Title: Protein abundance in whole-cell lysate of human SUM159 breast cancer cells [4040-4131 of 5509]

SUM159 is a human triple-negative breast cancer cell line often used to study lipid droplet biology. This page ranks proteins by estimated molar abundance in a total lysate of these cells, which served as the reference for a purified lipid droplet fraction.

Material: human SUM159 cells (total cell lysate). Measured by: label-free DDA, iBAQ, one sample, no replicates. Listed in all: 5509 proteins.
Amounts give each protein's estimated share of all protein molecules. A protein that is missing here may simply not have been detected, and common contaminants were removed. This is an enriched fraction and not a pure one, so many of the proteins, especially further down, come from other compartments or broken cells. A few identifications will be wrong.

{"rank": 4040, "gene": "MFF", "protein_id": "Q9GZY8", "protein": "Mitochondrial fission factor", "amount (ppm)": 5.9, "usual_location": "mitochondrion and peroxisome"}
{"rank": 4041, "gene": "BCL10", "protein_id": "O95999", "protein": "B-cell lymphoma/leukemia 10", "amount (ppm)": 5.9, "usual_location": "cytoplasm and perinuclear region"}
{"rank": 4042, "gene": "RNASET2", "protein_id": "O00584", "protein": "Ribonuclease T2", "amount (ppm)": 5.9, "usual_location": "secreted and lysosome"}
{"rank": 4043, "gene": "COIL", "protein_id": "P38432", "protein": "Coilin", "amount (ppm)": 5.9, "usual_location": "nucleus and cajal body"}
{"rank": 4044, "gene": "SLAIN1", "protein_id": "Q8ND83", "protein": "SLAIN motif-containing protein 1", "amount (ppm)": 5.9, "usual_location": "cytoplasm and cytoskeleton"}
{"rank": 4045, "gene": "PARD3", "protein_id": "Q8TEW0", "protein": "Partitioning defective 3 homolog", "amount (ppm)": 5.8, "usual_location": "cytoplasm and endomembrane system"}
{"rank": 4046, "gene": "MTMR9", "protein_id": "Q96QG7", "protein": "Myotubularin-related protein 9", "amount (ppm)": 5.8, "usual_location": "cytoplasm and cell projection"}
{"rank": 4047, "gene": "WDR44", "protein_id": "Q5JSH3", "protein": "WD repeat-containing protein 44", "amount (ppm)": 5.8, "usual_location": "cytoplasm and cytosol"}
{"rank": 4048, "gene": "CCNA2", "protein_id": "P20248", "protein": "Cyclin-A2", "amount (ppm)": 5.8, "usual_location": "nucleus and cytoplasm"}
{"rank": 4049, "gene": "MTOR", "protein_id": "P42345", "protein": "Serine/threonine-protein kinase mTOR", "amount (ppm)": 5.8, "usual_location": "lysosome and endoplasmic reticulum"}
{"rank": 4050, "gene": "SVIL", "protein_id": "O95425", "protein": "Supervillin", "amount (ppm)": 5.8, "usual_location": "cell membrane and cytoplasm"}
{"rank": 4051, "gene": "BTAF1", "protein_id": "O14981", "protein": "TATA-binding protein-associated factor 172", "amount (ppm)": 5.8, "usual_location": "nucleus"}
{"rank": 4052, "gene": "GM2A", "protein_id": "P17900", "protein": "Ganglioside GM2 activator", "amount (ppm)": 5.8, "usual_location": "lysosome"}
{"rank": 4053, "gene": "GXYLT1", "protein_id": "Q4G148", "protein": "Glucoside xylosyltransferase 1", "amount (ppm)": 5.8, "usual_location": "membrane"}
{"rank": 4054, "gene": "RABGAP1L", "protein_id": "Q5R372", "protein": "Rab GTPase-activating protein 1-like", "amount (ppm)": 5.8, "usual_location": "cytoplasmic vesicle and early endosome"}
{"rank": 4055, "gene": "DCP1A", "protein_id": "Q9NPI6", "protein": "mRNA-decapping enzyme 1A", "amount (ppm)": 5.8, "usual_location": "cytoplasm and p-body"}
{"rank": 4056, "gene": "UBE4B", "protein_id": "O95155", "protein": "Ubiquitin conjugation factor E4 B", "amount (ppm)": 5.8, "usual_location": "cytoplasm and nucleus"}
{"rank": 4057, "gene": "ANKLE2", "protein_id": "Q86XL3", "protein": "Ankyrin repeat and LEM domain-containing protein 2", "amount (ppm)": 5.8, "usual_location": "endoplasmic reticulum"}
{"rank": 4058, "gene": "MECR", "protein_id": "Q9BV79", "protein": "Enoyl-[acyl-carrier-protein] reductase, mitochondrial", "amount (ppm)": 5.8, "usual_location": "mitochondrion and cytoplasm"}
{"rank": 4059, "gene": "EEF2K", "protein_id": "O00418", "protein": "Eukaryotic elongation factor 2 kinase", "amount (ppm)": 5.8, "usual_location": ""}
{"rank": 4060, "gene": "EVL", "protein_id": "Q9UI08", "protein": "Ena/VASP-like protein", "amount (ppm)": 5.7, "usual_location": "cytoplasm and cytoskeleton"}
{"rank": 4061, "gene": "TOR4A", "protein_id": "Q9NXH8", "protein": "Torsin-4A", "amount (ppm)": 5.7, "usual_location": "membrane"}
{"rank": 4062, "gene": "EPHA2", "protein_id": "P29317", "protein": "Ephrin type-A receptor 2", "amount (ppm)": 5.7, "usual_location": "cell membrane and cell projection"}
{"rank": 4063, "gene": "RP1", "protein_id": "A0A1B0GUH0", "protein": "Oxygen-regulated protein 1", "amount (ppm)": 5.7, "usual_location": ""}
{"rank": 4064, "gene": "PALS1", "protein_id": "Q8N3R9", "protein": "Protein PALS1", "amount (ppm)": 5.7, "usual_location": "Golgi and cell membrane"}
{"rank": 4065, "gene": "VIPAS39", "protein_id": "Q9H9C1", "protein": "Spermatogenesis-defective protein 39 homolog", "amount (ppm)": 5.7, "usual_location": "cytoplasm and cytoplasmic vesicle"}
{"rank": 4066, "gene": "NCOR1", "protein_id": "O75376", "protein": "Nuclear receptor corepressor 1", "amount (ppm)": 5.7, "usual_location": "nucleus"}
{"rank": 4067, "gene": "DTNBP1", "protein_id": "Q96EV8", "protein": "Dysbindin", "amount (ppm)": 5.7, "usual_location": "cytoplasm and cytoplasmic vesicle membrane"}
{"rank": 4068, "gene": "LIMCH1", "protein_id": "Q9UPQ0", "protein": "LIM and calponin homology domains-containing protein 1", "amount (ppm)": 5.7, "usual_location": "cytoplasm and cytoskeleton"}
{"rank": 4069, "gene": "CENPF", "protein_id": "P49454", "protein": "Centromere protein F", "amount (ppm)": 5.7, "usual_location": "cytoplasm and perinuclear region"}
{"rank": 4070, "gene": "SAC3D1", "protein_id": "A6NKF1", "protein": "SAC3 domain-containing protein 1", "amount (ppm)": 5.7, "usual_location": "cytoplasm and cytoskeleton"}
{"rank": 4071, "gene": "GEMIN8", "protein_id": "Q9NWZ8", "protein": "Gem-associated protein 8", "amount (ppm)": 5.7, "usual_location": "nucleus and gem"}
{"rank": 4072, "gene": "C5orf22", "protein_id": "Q49AR2", "protein": "UPF0489 protein C5orf22", "amount (ppm)": 5.7, "usual_location": ""}
{"rank": 4073, "gene": "ANAPC5", "protein_id": "Q9UJX4", "protein": "Anaphase-promoting complex subunit 5", "amount (ppm)": 5.7, "usual_location": "nucleus and cytoplasm"}
{"rank": 4074, "gene": "LTN1", "protein_id": "O94822", "protein": "E3 ubiquitin-protein ligase listerin", "amount (ppm)": 5.7, "usual_location": "cytoplasm and cytosol"}
{"rank": 4075, "gene": "RIN1", "protein_id": "Q13671", "protein": "Ras and Rab interactor 1", "amount (ppm)": 5.7, "usual_location": "cytoplasm and membrane"}
{"rank": 4076, "gene": "VPS13C", "protein_id": "Q709C8", "protein": "Intermembrane lipid transfer protein VPS13C", "amount (ppm)": 5.7, "usual_location": "mitochondrion and lipid droplet"}
{"rank": 4077, "gene": "UEVLD", "protein_id": "Q8IX04", "protein": "Ubiquitin-conjugating enzyme E2 variant 3", "amount (ppm)": 5.7, "usual_location": ""}
{"rank": 4078, "gene": "RFX1", "protein_id": "P22670", "protein": "MHC class II regulatory factor RFX1", "amount (ppm)": 5.7, "usual_location": "nucleus"}
{"rank": 4079, "gene": "ICMT", "protein_id": "O60725", "protein": "Protein-S-isoprenylcysteine O-methyltransferase", "amount (ppm)": 5.7, "usual_location": "endoplasmic reticulum"}
{"rank": 4080, "gene": "AAK1", "protein_id": "Q2M2I8", "protein": "AP2-associated protein kinase 1", "amount (ppm)": 5.7, "usual_location": "cell membrane and membrane"}
{"rank": 4081, "gene": "VIRMA", "protein_id": "Q69YN4", "protein": "Protein virilizer homolog", "amount (ppm)": 5.6, "usual_location": "nucleus and nucleoplasm"}
{"rank": 4082, "gene": "CLMP", "protein_id": "Q9H6B4", "protein": "CXADR-like membrane protein", "amount (ppm)": 5.6, "usual_location": "cell junction and tight junction"}
{"rank": 4083, "gene": "MAD1L1", "protein_id": "Q9Y6D9", "protein": "Mitotic spindle assembly checkpoint protein MAD1", "amount (ppm)": 5.6, "usual_location": "nucleus and chromosome"}
{"rank": 4084, "gene": "AP3M2", "protein_id": "P53677", "protein": "AP-3 complex subunit mu-2", "amount (ppm)": 5.6, "usual_location": "Golgi and cytoplasmic vesicle membrane"}
{"rank": 4085, "gene": "FAM83D", "protein_id": "Q9H4H8", "protein": "Protein FAM83D", "amount (ppm)": 5.6, "usual_location": "cytoplasm and cytoskeleton"}
{"rank": 4086, "gene": "ADARB1", "protein_id": "P78563", "protein": "Double-stranded RNA-specific editase 1", "amount (ppm)": 5.6, "usual_location": "nucleus and nucleolus"}
{"rank": 4087, "gene": "NME6", "protein_id": "O75414", "protein": "Nucleoside diphosphate kinase 6", "amount (ppm)": 5.6, "usual_location": ""}
{"rank": 4088, "gene": "ANO6", "protein_id": "Q4KMQ2", "protein": "Anoctamin-6", "amount (ppm)": 5.6, "usual_location": "cell membrane"}
{"rank": 4089, "gene": "HTT", "protein_id": "P42858", "protein": "Huntingtin", "amount (ppm)": 5.6, "usual_location": "cytoplasm and nucleus"}
{"rank": 4090, "gene": "TOX4", "protein_id": "O94842", "protein": "TOX high mobility group box family member 4", "amount (ppm)": 5.6, "usual_location": "nucleus and chromosome"}
{"rank": 4091, "gene": "LMF2", "protein_id": "Q9BU23", "protein": "Lipase maturation factor 2", "amount (ppm)": 5.6, "usual_location": "endoplasmic reticulum"}
{"rank": 4092, "gene": "DHX8", "protein_id": "Q14562", "protein": "ATP-dependent RNA helicase DHX8", "amount (ppm)": 5.6, "usual_location": "nucleus"}
{"rank": 4093, "gene": "ITCH", "protein_id": "Q96J02", "protein": "E3 ubiquitin-protein ligase Itchy homolog", "amount (ppm)": 5.6, "usual_location": "cell membrane and cytoplasm"}
{"rank": 4094, "gene": "DCAKD", "protein_id": "Q8WVC6", "protein": "Dephospho-CoA kinase domain-containing protein", "amount (ppm)": 5.6, "usual_location": ""}
{"rank": 4095, "gene": "PEX3", "protein_id": "P56589", "protein": "Peroxisomal biogenesis factor 3", "amount (ppm)": 5.6, "usual_location": "peroxisome"}
{"rank": 4096, "gene": "SAPCD2", "protein_id": "Q86UD0", "protein": "Suppressor APC domain-containing protein 2", "amount (ppm)": 5.5, "usual_location": "cytoplasm and nucleus"}
{"rank": 4097, "gene": "DHX38", "protein_id": "Q92620", "protein": "Pre-mRNA-splicing factor ATP-dependent RNA helicase PRP16", "amount (ppm)": 5.5, "usual_location": "nucleus"}
{"rank": 4098, "gene": "BNIP2", "protein_id": "Q12982", "protein": "BCL2/adenovirus E1B 19 kDa protein-interacting protein 2", "amount (ppm)": 5.5, "usual_location": "cytoplasm and perinuclear region"}
{"rank": 4099, "gene": "SMARCA2", "protein_id": "P51531", "protein": "SWI/SNF-related matrix-associated actin-dependent regulator of chromatin subfamily A member 2", "amount (ppm)": 5.5, "usual_location": "nucleus"}
{"rank": 4100, "gene": "TMEM63A", "protein_id": "O94886", "protein": "Mechanosensitive cation channel TMEM63A", "amount (ppm)": 5.5, "usual_location": "lysosome and early endosome membrane"}
{"rank": 4101, "gene": "SLC4A7", "protein_id": "Q9Y6M7", "protein": "Sodium bicarbonate cotransporter 3", "amount (ppm)": 5.5, "usual_location": "basolateral cell membrane and apical cell membrane"}
{"rank": 4102, "gene": "CLK3", "protein_id": "P49761", "protein": "Dual specificity protein kinase CLK3", "amount (ppm)": 5.5, "usual_location": "nucleus and cytoplasm"}
{"rank": 4103, "gene": "CBX2", "protein_id": "Q14781", "protein": "Chromobox protein homolog 2", "amount (ppm)": 5.5, "usual_location": "nucleus and chromosome"}
{"rank": 4104, "gene": "TACO1", "protein_id": "Q9BSH4", "protein": "Translational activator of cytochrome c oxidase 1", "amount (ppm)": 5.5, "usual_location": "mitochondrion"}
{"rank": 4105, "gene": "ZC3H11A", "protein_id": "O75152", "protein": "Zinc finger CCCH domain-containing protein 11A", "amount (ppm)": 5.5, "usual_location": "nucleus"}
{"rank": 4106, "gene": "ANKRD52", "protein_id": "Q8NB46", "protein": "Serine/threonine-protein phosphatase 6 regulatory ankyrin repeat subunit C", "amount (ppm)": 5.5, "usual_location": ""}
{"rank": 4107, "gene": "ACOT8", "protein_id": "O14734", "protein": "Acyl-coenzyme A thioesterase 8", "amount (ppm)": 5.5, "usual_location": "peroxisome"}
{"rank": 4108, "gene": "GBP2", "protein_id": "P32456", "protein": "Guanylate-binding protein 2", "amount (ppm)": 5.5, "usual_location": "cytoplasmic vesicle membrane and Golgi"}
{"rank": 4109, "gene": "IRAK2", "protein_id": "O43187", "protein": "Interleukin-1 receptor-associated kinase-like 2", "amount (ppm)": 5.5, "usual_location": ""}
{"rank": 4110, "gene": "GTF2H1", "protein_id": "P32780", "protein": "General transcription factor IIH subunit 1", "amount (ppm)": 5.5, "usual_location": "nucleus"}
{"rank": 4111, "gene": "NR2E3", "protein_id": "Q9Y5X4", "protein": "Photoreceptor-specific nuclear receptor", "amount (ppm)": 5.4, "usual_location": "nucleus"}
{"rank": 4112, "gene": "CHD1L", "protein_id": "Q86WJ1", "protein": "Chromodomain-helicase-DNA-binding protein 1-like", "amount (ppm)": 5.4, "usual_location": "nucleus and chromosome"}
{"rank": 4113, "gene": "UPF3B", "protein_id": "Q9BZI7", "protein": "Regulator of nonsense transcripts 3B", "amount (ppm)": 5.4, "usual_location": "nucleus and cytoplasm"}
{"rank": 4114, "gene": "TSEN2", "protein_id": "Q8NCE0", "protein": "tRNA-splicing endonuclease subunit Sen2", "amount (ppm)": 5.4, "usual_location": "nucleus and nucleolus"}
{"rank": 4115, "gene": "BAG5", "protein_id": "Q9UL15", "protein": "BAG family molecular chaperone regulator 5", "amount (ppm)": 5.4, "usual_location": ""}
{"rank": 4116, "gene": "CYB5R4", "protein_id": "Q7L1T6", "protein": "Cytochrome b5 reductase 4", "amount (ppm)": 5.4, "usual_location": "endoplasmic reticulum"}
{"rank": 4117, "gene": "BCL9L", "protein_id": "Q86UU0", "protein": "B-cell CLL/lymphoma 9-like protein", "amount (ppm)": 5.4, "usual_location": "nucleus"}
{"rank": 4118, "gene": "ELF1", "protein_id": "P32519", "protein": "ETS-related transcription factor Elf-1", "amount (ppm)": 5.4, "usual_location": "nucleus"}
{"rank": 4119, "gene": "MVB12A", "protein_id": "Q96EY5", "protein": "Multivesicular body subunit 12A", "amount (ppm)": 5.4, "usual_location": "cytoplasm and nucleus"}
{"rank": 4120, "gene": "MIER1", "protein_id": "Q8N108", "protein": "Mesoderm induction early response protein 1", "amount (ppm)": 5.4, "usual_location": "nucleus and cytoplasm"}
{"rank": 4121, "gene": "FANCI", "protein_id": "Q9NVI1", "protein": "Fanconi anemia group I protein", "amount (ppm)": 5.4, "usual_location": "nucleus and cytoplasm"}
{"rank": 4122, "gene": "GATM", "protein_id": "P50440", "protein": "Glycine amidinotransferase, mitochondrial", "amount (ppm)": 5.4, "usual_location": "mitochondrion and cytoplasm"}
{"rank": 4123, "gene": "SLFN5", "protein_id": "Q08AF3", "protein": "Schlafen family member 5", "amount (ppm)": 5.4, "usual_location": ""}
{"rank": 4124, "gene": "RNF121", "protein_id": "Q9H920", "protein": "E3 ubiquitin ligase RNF121", "amount (ppm)": 5.4, "usual_location": "endoplasmic reticulum"}
{"rank": 4125, "gene": "STRADA", "protein_id": "Q7RTN6", "protein": "STE20-related kinase adapter protein alpha", "amount (ppm)": 5.4, "usual_location": "nucleus and cytoplasm"}
{"rank": 4126, "gene": "PSME4", "protein_id": "Q14997", "protein": "Proteasome activator complex subunit 4", "amount (ppm)": 5.4, "usual_location": "cytoplasm and cytosol"}
{"rank": 4127, "gene": "ACSL5", "protein_id": "Q9ULC5", "protein": "Long-chain-fatty-acid--CoA ligase 5", "amount (ppm)": 5.4, "usual_location": "mitochondrion and endoplasmic reticulum"}
{"rank": 4128, "gene": "ITGB4", "protein_id": "P16144", "protein": "Integrin beta-4", "amount (ppm)": 5.4, "usual_location": "cell membrane and cell junction"}
{"rank": 4129, "gene": "RIPOR1", "protein_id": "Q6ZS17", "protein": "Rho family-interacting cell polarization regulator 1", "amount (ppm)": 5.3, "usual_location": "cytoplasm and Golgi"}
{"rank": 4130, "gene": "IRF2BPL", "protein_id": "Q9H1B7", "protein": "Probable E3 ubiquitin-protein ligase IRF2BPL", "amount (ppm)": 5.3, "usual_location": "nucleus"}
{"rank": 4131, "gene": "ANO10", "protein_id": "Q9NW15", "protein": "Anoctamin-10", "amount (ppm)": 5.3, "usual_location": "cell membrane"}